Pseudomonas aeruginosa ppk, Polyphosphate kinase [P0DP44]

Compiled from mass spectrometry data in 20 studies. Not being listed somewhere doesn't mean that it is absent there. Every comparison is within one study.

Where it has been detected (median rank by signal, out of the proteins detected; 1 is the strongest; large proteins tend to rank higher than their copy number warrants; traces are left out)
cultured cells (Pseudomonas aeruginosa with Pseudomonas phage WCHPA-P1)	rank 270 of 3400 (1 study)
cultured cells	rank 410 of 2700 (15 studies, middle half 270 to 580)
cultured cells (Pseudomonas aeruginosa with Pseudomonas phage phiKZ)	rank 560 of 3000 (2 studies, 510 to 620)
intracellular in epithelial cells (Pseudomonas aeruginosa with Homo sapiens)	rank 1100 of 4200 (1 study)
pellicle biofilm	rank 1200 of 1800 (1 study)

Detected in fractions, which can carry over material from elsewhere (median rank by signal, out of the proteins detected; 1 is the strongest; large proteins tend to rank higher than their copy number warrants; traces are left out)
cultured cells, extracellular vesicles	rank 340 of 1800 (1 study)
cultured cells, membranes	rank 800 of 3600 (1 study)

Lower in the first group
Pseudomonas aeruginosa PA14 cultures; GcL lactonase vs inactive SsoPox 5A8: 2.7x (n=4)